Title: BT_0225 OMP_b-brl domain-containing protein in Bacteroides thetaiotaomicron

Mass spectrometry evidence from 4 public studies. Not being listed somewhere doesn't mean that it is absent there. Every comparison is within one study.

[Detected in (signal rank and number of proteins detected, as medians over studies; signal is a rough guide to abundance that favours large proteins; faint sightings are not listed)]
- cultured cells | #840 of 2000 (2 studies, 470 to 1200)

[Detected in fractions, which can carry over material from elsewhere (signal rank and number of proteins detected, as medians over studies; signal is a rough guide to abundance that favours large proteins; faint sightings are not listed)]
- cultured cells, membranes | #130 of 3200 (1 study)
- cultured cells, outer membrane vesicles | #77 of 760 (1 study)

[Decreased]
- Bacteroides thetaiotaomicron VPI-5482 cultures in minimal medium; mucin vs glucose as sole carbon source: 2.2-fold (n=3)
- outer membrane vesicles from cultures of Bacteroides thetaiotaomicron VPI-5482; glucose-6-phosphate dehydrogenase (BT1221) deletion vs wild type: 1.8-fold (n=5)
- whole cells of Bacteroides thetaiotaomicron VPI-5482; BT1221 (G6PDH) deletion vs wild type: 3.9-fold (n=6)
- whole cells of Bacteroides thetaiotaomicron VPI-5482; rokA (glucokinase) deletion vs wild type: 2.1-fold (n=5)
- whole cells of Bacteroides thetaiotaomicron VPI-5482; rokA deletion in ppGpp0 background vs ppGpp0 alone: 1.7-fold (n=6)